**GRIP1-associated protein 1 (GRIPAP1) in Homo sapiens [Q4V328] (entries 1 to 233 of 699)**

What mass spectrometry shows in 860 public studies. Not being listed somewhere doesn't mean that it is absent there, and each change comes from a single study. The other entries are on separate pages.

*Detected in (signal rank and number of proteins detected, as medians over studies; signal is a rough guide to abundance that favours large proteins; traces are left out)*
* prefrontal cortex; no. 390 of 8500 (1 study)
* lung microvascular endothelial cells; no. 360 of 4600 (1 study)
* iPSC-derived neural cells; no. 560 of 8300 (1 study)
* RC-K8 cells; no. 560 of 7800 (1 study)
* CA1 region of hippocampus; no. 490 of 5300 (1 study)
* soleus muscle; no. 540 of 5800 (1 study)
* COR-L24 cells; no. 660 of 8500 (1 study)
* perirhinal cortex; no. 510 of 4900 (1 study)
* B cells; no. 500 of 4900 (2 studies, 350 to 660)
* cortical organoids; no. 520 of 4900 (3 studies, 290 to 1500)
* NALM-6 cells; no. 680 of 8100 (1 study)
* TT cells; no. 680 of 8100 (1 study)
* entorhinal cortex; no. 540 of 4800 (1 study)
* OCI-Ly1 cells; no. 720 of 7900 (1 study)
* embryoid bodies; no. 720 of 7200 (1 study)
* SaOS-2 cells; no. 750 of 7000 (1 study)
* NCI-H929 cells; no. 850 of 8500 (1 study)
* KBM-7 cells; no. 810 of 7500 (1 study)
* iPSC-derived neuronal cells; no. 860 of 7600 (1 study)
* HPAC cells; no. 770 of 6100 (1 study)
* 2-cell embryo; no. 770 of 6100 (1 study)
* premotor cortex; no. 610 of 3700 (1 study)
* blastocyst; no. 800 of 5800 (1 study)
* cervical squamous cell carcinoma cells; no. 860 of 6300 (1 study)
* mammary xenograft tumor (Homo sapiens with Mus musculus); no. 970 of 8100 (1 study)
* germinal vesicle oocytes; no. 870 of 6000 (1 study)
* THP-1 macrophages (Homo sapiens with Vaccinia virus); no. 960 of 7200 (1 study)
* MCF7 and T47D cells; no. 990 of 7400 (1 study)
* pancreatic neuroendocrine neoplasm; no. 970 of 7000 (1 study)
* urothelial cells (Homo sapiens with BK polyomavirus); no. 1000 of 7500 (1 study)
* pancreatic cancer cell lines; no. 700 of 3500 (1 study)
* BT-549 cells; no. 1000 of 7000 (3 studies, 930 to 1100)
* head and neck squamous cell carcinoma tumor; no. 1200 of 9200 (1 study)
* urothelial cells; no. 1100 of 7500 (1 study)
* foreskin fibroblasts; no. 1100 of 7200 (1 study)
* adrenal medulla; no. 660 of 2400 (1 study)
* fibroblasts (Homo sapiens with Murine respirovirus); no. 1200 of 7300 (1 study)
* hippocampus; no. 880 of 4100 (4 studies, 530 to 1300)
* renal proximal tubular epithelial cells; no. 1200 of 7500 (1 study)
* GSC456 glioblastoma stem cells; no. 1200 of 7000 (1 study)
* osteoblasts; no. 1200 of 7100 (1 study)
* JJN-3 cells; no. 1300 of 8400 (1 study)
* HCCLM3 cells; no. 1100 of 5800 (1 study)
* iPSC-derived cortical neurons; no. 1000 of 5500 (2 studies, 350 to 1700)
* H9 embryonic stem cells; no. 970 of 4600 (1 study)
* giant cell tumor of bone cells; no. 1300 of 7000 (1 study)
* white matter; no. 900 of 3600 (3 studies, 680 to 920)
* hippocampal graft (Homo sapiens with Mus musculus); no. 1300 of 7600 (1 study)
* osteosarcoma cells; no. 1300 of 7100 (1 study)
* ovarian clear cell carcinoma cells; no. 1200 of 6100 (1 study)
* MKN45 cells; no. 760 of 2400 (1 study)
* CHME3 cells; no. 940 of 3800 (1 study)
* renal proximal tubular epithelial cells (Homo sapiens with BK polyomavirus); no. 1300 of 7500 (1 study)
* MAST109 cells; no. 1400 of 8700 (1 study)
* cerebral cortex; no. 1100 of 4600 (4 studies, 640 to 2200)
* KCNR cells; no. 1500 of 8700 (1 study)
* Mast97 cells; no. 1500 of 8700 (1 study)
* 1321N1 cells; no. 1700 of 11000 (1 study)
* midbrain organoids; no. 1100 of 4400 (2 studies, 920 to 1200)
* tumor; no. 1300 of 6200 (1 study)
* NB1 cells; no. 1500 of 8300 (2 studies, 380 to 2600)
* mesenchymal stem cells; no. 1300 of 6900 (2 studies, 1100 to 1500)
* mammary epithelial and breast cancer cell lines; no. 1100 of 4300 (1 study)
* kidney tubular epithelial cells; no. 1600 of 9200 (1 study)
* MOLT-4 cells; no. 1200 of 5600 (2 studies, 930 to 1500)
* platelets; no. 970 of 3500 (5 studies, 770 to 1900)
* MCF7-TR cells; no. 920 of 3100 (1 study)
* cultured breast cell line; no. 1400 of 6900 (1 study)
* Flp-In 293 cells; no. 1500 of 7700 (1 study)
* THP-1 macrophages; no. 1200 of 5200 (8 studies, middle half 970 to 1500)
* TIG-3 cells; no. 1400 of 6700 (1 study)
* double-positive cells; no. 1300 of 5800 (1 study)
* hESC-derived organoids; no. 1500 of 7200 (1 study)
* fibroblasts (Homo sapiens with human cytomegalovirus); no. 1400 of 6600 (1 study)
* A549 cells (Homo sapiens with Simian adenovirus Y25 with Severe acute respiratory syndrome coronavirus 2); no. 1400 of 6400 (1 study)
* Ishikawa cells; no. 1300 of 5400 (2 studies, 1000 to 1600)
* iPSC-derived retinal pigment epithelium; no. 1600 of 7600 (1 study)
* mesangial cells; no. 1500 of 6800 (1 study)
* Mono-Mac-6 cells; no. 1400 of 6000 (1 study)
* bone marrow mesenchymal stem cells; no. 1500 of 7100 (1 study)
* HFE145 cells; no. 890 of 2400 (1 study)
* neurons; no. 1400 of 5800 (1 study)
* CD34+ hematopoietic stem/progenitor cells; no. 1500 of 7000 (1 study)
* induced neurons; no. 1500 of 6700 (4 studies, 700 to 2400)
* U1 cells (Homo sapiens with Human immunodeficiency virus 1); no. 1500 of 6400 (1 study)
* luminal progenitor cells; no. 1400 of 5800 (1 study)
* SK-MEL-28 cells; no. 1900 of 11000 (1 study)
* A549-hACE2 cells (Homo sapiens with Severe acute respiratory syndrome coronavirus 2); no. 1500 of 6700 (1 study)
* Ewing sarcoma cells; no. 1600 of 7300 (1 study)
* KMS-34 cells; no. 1300 of 4700 (1 study)
* low-density neutrophils; no. 1100 of 3200 (1 study)
* HFFF-TERT fibroblasts; no. 1600 of 6900 (2 studies, 1300 to 1800)
* A549-hACE2 cells; no. 1500 of 6700 (1 study)
* neural retina; no. 540 of 810 (1 study)
* LNCaP AI cells; no. 1600 of 6700 (1 study)
* colon goblet cells; no. 1600 of 6800 (1 study)
* telencephalic organoids; no. 1500 of 5900 (1 study)
* HFFF-TERT fibroblasts (Homo sapiens with Vaccinia virus); no. 1600 of 6900 (2 studies, 1400 to 1800)
* U937 cells; no. 1500 of 5800 (5 studies, 800 to 2200)
* brain organoids (Homo sapiens with Oropouche virus); no. 1400 of 5200 (1 study)
* MRC-5 cells (Homo sapiens with Simian adenovirus Y25 with Severe acute respiratory syndrome coronavirus 2); no. 1500 of 5900 (1 study)
* LS180 cells; no. 2000 of 11000 (1 study)
* cancer cell lines; no. 1600 of 6900 (2 studies, 1500 to 1800)
* skin-derived mast cells; no. 1200 of 4100 (1 study)
* SNU-423 cells; no. 1600 of 6600 (1 study)
* ABC-1 cells; no. 1100 of 3300 (1 study)
* BeWo b30 cells; no. 1200 of 4000 (1 study)
* MM6 cells; no. 1500 of 5900 (1 study)
* dorsolateral prefrontal cortex; no. 1000 of 2800 (1 study)
* exocrine pancreas parenchyma; no. 1500 of 5900 (1 study)
* honeycomb cyst airway; no. 1200 of 3500 (1 study)
* Huh7 cells (Homo sapiens with MERS coronavirus); no. 1600 of 6900 (1 study)
* A375R cells; no. 1500 of 5600 (1 study)
* bone marrow reticulocytes; no. 830 of 1700 (1 study)
* iPSC-derived astrocytes (Homo sapiens with JC polyomavirus); no. 1800 of 7600 (1 study)
* 1BR3-hTERT cells; no. 1700 of 7400 (1 study)
* astrocytes (Homo sapiens with Severe acute respiratory syndrome coronavirus 2); no. 1500 of 5600 (1 study)
* peripheral blood mononuclear cells; no. 1600 of 6100 (4 studies, 380 to 2200)
* iPSC-derived dopaminergic neurons; no. 1900 of 8800 (1 study)
* kidney tubulointerstitium; no. 1700 of 6800 (1 study)
* KYSE-270 cells; no. 1900 of 8300 (1 study)
* T-ALL cells; no. 1800 of 7500 (1 study)
* pleura; no. 1500 of 5500 (1 study)
* motor cortex; no. 1100 of 3000 (1 study)
* synovial membrane; no. 1700 of 7000 (1 study)
* stem cell-derived cerebral organoids; no. 1500 of 5600 (1 study)
* HCA2 fibroblasts; no. 920 of 2000 (1 study)
* medulloblastoma; no. 1800 of 7700 (2 studies, 1300 to 2400)
* Huh7 cells (Homo sapiens with SARS coronavirus); no. 1700 of 6500 (1 study)
* SIG-M5 cells; no. 1600 of 5800 (1 study)
* myotubes; no. 1500 of 4800 (1 study)
* metastatic pancreatic ductal adenocarcinoma tumor; no. 1800 of 7000 (1 study)
* neutrophils; no. 1200 of 3100 (4 studies, 580 to 2000)
* U2OS cells; no. 1700 of 6700 (11 studies, middle half 1400 to 2500)
* NT2 cells; no. 1700 of 6100 (2 studies, 860 to 2500)
* cardiac endothelial cells; no. 2000 of 8400 (1 study)
* high-grade glioma; no. 1500 of 4600 (1 study)
* glioma stem cells; no. 2000 of 8500 (2 studies, 750 to 3300)
* HFFF-TERT fibroblasts (Homo sapiens with human cytomegalovirus); no. 1700 of 5800 (1 study)
* monocyte-derived macrophages; no. 1700 of 5800 (5 studies, 760 to 3800)
* brain microvascular endothelial cells; no. 1500 of 4900 (3 studies, 890 to 3200)
* colorectal tumor; no. 2000 of 8000 (2 studies, 270 to 3600)
* MelJuSo cells; no. 1800 of 6700 (1 study)
* GAMG cells; no. 1800 of 7000 (2 studies, 1600 to 2100)
* pancreatic tumor epithelium; no. 1200 of 3200 (1 study)
* Kasumi-1 cells; no. 1600 of 5000 (2 studies, 1100 to 2000)
* middle temporal gyrus; no. 1300 of 3200 (1 study)
* MD55A3 cells; no. 1900 of 7700 (1 study)
* cerebral organoids; no. 1800 of 6500 (6 studies, 940 to 2800)
* OCI-AML2 cells; no. 1700 of 6100 (1 study)
* monocytes; no. 1200 of 3000 (3 studies, 920 to 1500)
* A431 cells; no. 2000 of 8000 (2 studies, 1700 to 2300)
* HK-2 cells (Homo sapiens with Severe acute respiratory syndrome coronavirus 2); no. 1500 of 4300 (1 study)
* aortic endothelial cells; no. 2100 of 8600 (1 study)
* iPSC-derived microglia; no. 1800 of 6700 (2 studies, 810 to 2900)
* macrophages; no. 1400 of 3900 (1 study)
* olfactory neuroepithelial cells; no. 1200 of 2900 (1 study)
* brain; no. 1600 of 5100 (3 studies, 1500 to 2400)
* lung endothelial cells; no. 2100 of 8500 (1 study)
* VL-17A cells; no. 1800 of 6100 (1 study)
* glioblastoma cells; no. 1800 of 6400 (5 studies, 1100 to 3200)
* kidney endothelial cells; no. 2100 of 8500 (1 study)
* A549 cells (Homo sapiens with Severe acute respiratory syndrome coronavirus 2); no. 1800 of 6000 (2 studies, 1600 to 1900)
* OVCAR-8 cells; no. 1800 of 6300 (2 studies, 880 to 2800)
* pericytes (Homo sapiens with Severe acute respiratory syndrome coronavirus 2); no. 1900 of 6500 (1 study)
* NUGC-4 cells; no. 1100 of 2300 (1 study)
* Hep3B2.1-7 cells; no. 1900 of 6600 (1 study)
* NT2-D1 cells; no. 1600 of 4800 (1 study)
* testis; no. 1400 of 3900 (2 studies, 1200 to 1700)
* HaCaT cells; no. 2000 of 7100 (4 studies, 1400 to 3100)
* pancreatic tumor; no. 2000 of 7600 (3 studies, 1500 to 2300)
* left ventricle; no. 1800 of 6100 (2 studies, 660 to 3000)
* thrombus; no. 1100 of 2300 (1 study)
* nasal mucosa; no. 1500 of 4000 (1 study)
* SW1990 cells; no. 2000 of 7000 (1 study)
* NB4 cells; no. 1600 of 4900 (2 studies, 1400 to 1900)
* KM12L4a cells; no. 1800 of 5600 (1 study)
* HUVEC-CS cells; no. 1800 of 5900 (1 study)
* HFFF2 cells; no. 1900 of 6700 (1 study)
* LS1034 cells; no. 2100 of 7900 (1 study)
* pluripotent stem cell-derived neurons; no. 1500 of 4100 (1 study)
* trophoblast stem cells; no. 1600 of 4400 (1 study)
* mature monocyte-derived dendritic cells (Homo sapiens with human herpesvirus 1); no. 1500 of 3800 (1 study)
* HFFF2 cells (Homo sapiens with Human betaherpesvirus 5); no. 2000 of 6800 (1 study)
* U-87 MG cells; no. 2000 of 7400 (3 studies, 2000 to 2200)
* HFFF-TERT fibroblasts (Homo sapiens with Human betaherpesvirus 5); no. 2000 of 7000 (2 studies, 1500 to 2500)
* HEK293 Flp-In cells; no. 2200 of 8400 (1 study)
* spleen; no. 1400 of 3200 (1 study)
* brain endothelial cells; no. 2200 of 8500 (1 study)
* monocyte-derived mature dendritic cells (Homo sapiens with Human alphaherpesvirus 1); no. 1500 of 3900 (1 study)
* kidney tubules; no. 1700 of 5000 (1 study)
* temporal cortex; no. 1700 of 4800 (2 studies, 1600 to 1800)
* liver endothelial cells; no. 2200 of 8400 (1 study)
* HMy2.C1R cells; no. 2100 of 7700 (1 study)
* LM3 cells; no. 1700 of 5300 (1 study)
* SK-BR-3 cells; no. 1800 of 5700 (2 studies, 1100 to 2500)
* SW620 cells; no. 2000 of 6800 (3 studies, 1300 to 2500)
* pericytes (Homo sapiens with Human immunodeficiency virus 1 with Severe acute respiratory syndrome coronavirus 2); no. 2000 of 6500 (1 study)
* BT-20 cells; no. 1900 of 6000 (2 studies, 1300 to 2400)
* blood outgrowth endothelial cells; no. 2200 of 8300 (1 study)
* HaCaT cells (Homo sapiens with Human alphaherpesvirus 1); no. 1800 of 5800 (1 study)
* anterior lens capsule; no. 1800 of 5500 (1 study)
* sensorimotor cortex; no. 1400 of 3200 (1 study)
* Ewing sarcoma xenograft tumors (Homo sapiens with Mus musculus); no. 1800 of 5600 (1 study)
* iPS cells; no. 1500 of 3800 (4 studies, 810 to 3400)
* PL-21 cells; no. 1900 of 5700 (1 study)
* SK-N-SH cells (Homo sapiens with Severe acute respiratory syndrome coronavirus 2); no. 1700 of 4600 (1 study)
* SH-SY5Y cells; no. 2100 of 7500 (13 studies, middle half 1600 to 3000)
* liver spheroids; no. 1900 of 5900 (1 study)
* iPSC-derived midbrain progenitor cells; no. 2000 of 6700 (1 study)
* bone marrow plasma cells; no. 1700 of 4900 (2 studies, 800 to 2700)
* NBL-S cells; no. 1500 of 3900 (1 study)
* JeKo-1 cells; no. 1800 of 5500 (1 study)
* K029A cells; no. 2000 of 6600 (1 study)
* astrocytes (Homo sapiens with Human immunodeficiency virus 1 with Severe acute respiratory syndrome coronavirus 2); no. 1900 of 5600 (1 study)
* induced regulatory T cells; no. 1500 of 3500 (1 study)
* ML-2 cells; no. 1900 of 5800 (1 study)
* MDA-MB-468 cells; no. 2000 of 6200 (4 studies, 1900 to 2400)
* NCI-H1568 cells; no. 2100 of 7200 (1 study)
* WM239A cells; no. 2100 of 7200 (1 study)
* RKO cells; no. 1900 of 5900 (7 studies, 1700 to 2400)
* activated CD4+ T cells; no. 1500 of 3400 (1 study)
* Jurkat cells; no. 2000 of 6300 (16 studies, middle half 1700 to 2400)
* embryonic stem cells; no. 2100 of 7100 (6 studies, 1300 to 3000)
* T47D cells; no. 1800 of 5200 (6 studies, 790 to 2400)
* colon organoids; no. 2200 of 7500 (1 study)
* cerebellum; no. 1600 of 3700 (4 studies, 1200 to 2100)
* MCF-7 cells; no. 2100 of 6400 (21 studies, middle half 1100 to 2400)
* hTERT RPE-1 cells; no. 2200 of 7100 (3 studies, 880 to 2700)
* AML blasts; no. 2000 of 5800 (2 studies, 1600 to 2300)
* lymphoma cell lines; no. 2500 of 9100 (1 study)
* microglia; no. 2200 of 7200 (1 study)
* SKM-1 cells; no. 2000 of 6000 (1 study)